Negative-mode reversed-phase metabolite profile of adult human blood plasma from a living kidney donor outcomes study (1 to 191 of 382)

Adults taking part in a long-term outcomes study of living kidney donors gave plasma, which was profiled by untargeted LC-MS/MS in negative-ion mode. This method favours acidic and sulfated compounds such as fatty acids, bile acids, steroid conjugates and phenolic sulfates. The project sought circulating markers of glomerular filtration beyond creatinine.

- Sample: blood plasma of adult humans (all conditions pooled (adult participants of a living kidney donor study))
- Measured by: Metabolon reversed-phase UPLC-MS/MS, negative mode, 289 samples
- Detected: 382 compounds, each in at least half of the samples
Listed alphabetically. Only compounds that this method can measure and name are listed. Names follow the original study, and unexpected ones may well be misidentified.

1,2,3-Benzenetriol sulfate: detected in 177 of 289; 1,3,7-Trimethyluric acid: detected in 160 of 289; 1,3-Dimethyluric acid: detected in 246 of 289; 1,5-Anhydroglucitol; 1,7-Dimethyluric acid: detected in 270 of 289; 1-Carboxyethylisoleucine: detected in 159 of 289; 1-Carboxyethylleucine: detected in 179 of 289; 1-Carboxyethylphenylalanine; 1-Carboxyethylvaline: detected in 274 of 289.
1-Methylxanthine: detected in 257 of 289; 11-Ketoetiocholanolone glucuronide: detected in 162 of 289; 11beta-Hydroxyandrosterone glucuronide: detected in 286 of 289; 12,13-DiHOME: detected in 206 of 289; 12-HETE: detected in 278 of 289; 12-HHTrE: detected in 244 of 289; 13-HODE or 9-HODE; 16-Hydroxypalmitic acid; 16alpha-Hydroxy-DHEA 3-sulfate.
17alpha-Hydroxypregnanolone glucuronide: detected in 168 of 289; 2'-Deoxyuridine; 2'-O-Methyluridine: detected in 279 of 289; 2,3-Dihydroxy-2-methylbutyric acid: detected in 251 of 289; 2,3-Dihydroxy-5-methylthio-4-pentenoic acid (tentative); 2,4-Dimethylphenol sulfate or 2,5-Dimethylphenol sulfate: detected in 152 of 289; 2,6-Dihydroxybenzoic acid; 2-Acetamidophenol sulfate: detected in 190 of 289; 2-Aminoadipic acid.
2-Aminooctanoic acid; 2-Aminophenol sulfate: detected in 286 of 289; 2-Hydroxy-3-methylvaleric acid; 2-Hydroxybehenic acid; 2-Hydroxydecanoic acid; 2-Hydroxyhexanoic acid: detected in 185 of 289; 2-Hydroxyisocaproic acid; 2-Hydroxyisovaleric acid; 2-Hydroxynervonic acid (tentative).
2-Hydroxyoctanoic acid; 2-Hydroxypalmitic acid; 2-Hydroxystearic acid; 2-Methoxyhydroquinone sulfate: detected in 173 of 289; 2-Methylcitric acid or Homocitric acid: detected in 286 of 289; 2-Naphthol sulfate: detected in 250 of 289; 2-Oxooctanoic acid; 21-Hydroxypregnenolone disulfate; 3,7-Dimethyluric acid: detected in 213 of 289.
3-(2-Hydroxyphenyl)propionic acid: detected in 149 of 289; 3-(3-Amino-3-carboxypropyl)uridine (tentative): detected in 279 of 289; 3-(3-Hydroxyphenyl)propionic acid: detected in 220 of 289; 3-Ethylcatechol sulfate: detected in 163 of 289; 3-Hydroxy-2-ethylpropionic acid; 3-Hydroxydecanoic acid; 3-Hydroxydodecanedioic acid (tentative): detected in 177 of 289; 3-Hydroxydodecanoic acid; 3-Hydroxyhexanoic acid.
3-Hydroxyhippuric acid: detected in 286 of 289; 3-Hydroxyisovaleric acid; 3-Hydroxyoctanoic acid; 3-Hydroxyoleic acid (tentative): detected in 269 of 289; 3-Hydroxypyridine sulfate: detected in 270 of 289; 3-Hydroxystearic acid: detected in 256 of 289; 3-Hydroxytetradecanoic acid; 3-Indoleglyoxylic acid; 3-Methoxycatechol sulfate: detected in 273 of 289.
3-Methyl-2-oxobutanoic acid; 3-Methyl-2-oxopentanoic acid; 3-Methylcatechol sulfate: detected in 273 of 289; 3-Methylhistidine; 3-Methylxanthine: detected in 279 of 289; 3-Phenylpropanoic acid: detected in 274 of 289; 3beta,7alpha-Dihydroxy-5-cholestenoic acid: detected in 263 of 289; 3beta-Hydroxy-5-cholenoic acid: detected in 189 of 289; 3beta-Hydroxy-5-cholestenoic acid.
4-Acetamidobutanoic acid; 4-Acetylcatechol sulfate: detected in 168 of 289; 4-Allylcatechol sulfate: detected in 263 of 289; 4-Allylphenol sulfate; 4-Ethylcatechol sulfate: detected in 253 of 289; 4-Ethylphenyl sulfate; 4-Hydroxybenzoic acid: detected in 187 of 289; 4-Hydroxychlorothalonil; 4-Hydroxycoumarin: detected in 183 of 289.
4-Hydroxyhippuric acid; 4-Hydroxyphenylacetic acid; 4-Hydroxyphenyllactic acid; 4-Hydroxyphenylpyruvic acid: detected in 284 of 289; 4-Methoxyphenol sulfate: detected in 257 of 289; 4-Methyl-2-oxopentanoic acid; 4-Methylcatechol sulfate; 4-Methylguaiacol sulfate: detected in 239 of 289; 4-Pyridoxic acid.
4-Vinylphenol sulfate; 5,6-Dihydrouridine; 5-Hydroxyhexanoic acid: detected in 250 of 289; 5-Hydroxyindole sulfate: detected in 182 of 289; 5-Methyluridine; 5alpha-Androstan-3alpha,17alpha-diol monosulfate: detected in 208 of 289; 5alpha-Androstane-3alpha,17beta-diol disulfate: detected in 150 of 289; 5alpha-Androstane-3alpha,17beta-diol monosulfate: detected in 279 of 289; 5alpha-Androstane-3beta,17alpha-diol disulfate: detected in 234 of 289.
5alpha-Androstane-3beta,17beta-diol disulfate: detected in 286 of 289; 5alpha-Androstane-3beta,17beta-diol monosulfate: detected in 228 of 289; 5alpha-Pregnane-3beta,20alpha-diol disulfate: detected in 257 of 289; 5alpha-Pregnane-3beta,20alpha-diol monosulfate; 5alpha-Pregnane-3beta,20beta-diol monosulfate: detected in 280 of 289; 6-Bromotryptophan; 6-Hydroxyindole sulfate; 6-Oxopiperidine-2-carboxylic acid: detected in 274 of 289; 7-HOCA.
7-Methylxanthine: detected in 193 of 289; 8-Hydroxyoctanoic acid: detected in 170 of 289; 9,10-DiHOME: detected in 215 of 289; 9-Hydroxystearic acid: detected in 285 of 289; Acesulfame: detected in 158 of 289; Acisoga: detected in 270 of 289; Aconitic acid; Androstenediol disulfate; Androstenediol monosulfate.
Androsterone glucuronide: detected in 286 of 289; Androsterone sulfate; Arachidonic acid; Azelaic acid: detected in 205 of 289; Benzoic acid; beta-Citrylglutamic acid: detected in 273 of 289; Butyric acid or Isobutyric acid; Butyrylglycine: detected in 200 of 289; C-Glycosyltryptophan.
Catechol sulfate; Chenodeoxycholic acid: detected in 282 of 289; Cholic acid; Cinnamoylglycine: detected in 255 of 289; cis-3,4-Methyleneheptanoic acid; cis-3,4-Methyleneheptanoylglycine: detected in 258 of 289; Citric acid; CMPF; Cortisol.
Cortisone; Cortolone glucuronide: detected in 285 of 289; Cytidine: detected in 240 of 289; delta-CEHC: detected in 270 of 289; Deoxycholic acid: detected in 282 of 289; Deoxycholic acid 12-sulfate (tentative): detected in 275 of 289; Deoxycholic acid glucuronide: detected in 277 of 289; DHA; DHEA sulfate.
Dihydrothymine; Dihydrouracil: detected in 256 of 289; Dodecanedioic acid; Dopamine 3-O-sulfate; Eicosanedioic acid; EPA; Epiandrosterone sulfate; Etiocholanolone glucuronide; Eugenol sulfate: detected in 218 of 289.
FA 10:0; FA 10:1; FA 10:1 (tentative); FA 11:1; FA 12:0; FA 12:1; FA 12:1 (tentative); FA 12:1;DC (tentative): detected in 260 of 289; FA 12:2 (tentative).
FA 14:1; FA 14:2 (tentative); FA 15:0: detected in 269 of 289; FA 16:1;DC (tentative): detected in 285 of 289; FA 16:2; FA 17:0; FA 17:1; FA 18:3; FA 19:0.
FA 19:1; FA 20:0; FA 20:1; FA 20:1;DC (tentative); FA 20:2; FA 20:3; FA 22:1; FA 22:2; FA 22:3: detected in 286 of 289.
FA 22:3 (tentative): detected in 230 of 289; FA 22:4; FA 22:5; FA 24:6: detected in 223 of 289; FA 6:0; FA 7:0; FA 8:0; Fibrinopeptide A: detected in 279 of 289; Fibrinopeptide A (2-15).
Fibrinopeptide A (3-16): detected in 283 of 289; Fibrinopeptide A (5-16) (tentative): detected in 282 of 289.

The entries are not in order of amount. Many are sulfated or glucuronidated steroids and conjugated bile acids, or phenolic and indolic sulfates derived from gut-bacterial metabolites, such as p-cresol sulfate and indoxyl sulfate, which are classic uremic solutes cleared by the kidney. Fibrinopeptides released during clotting are present, and so are exposure markers like acesulfame, saccharin, caffeine metabolites and perfluorooctanoic acid.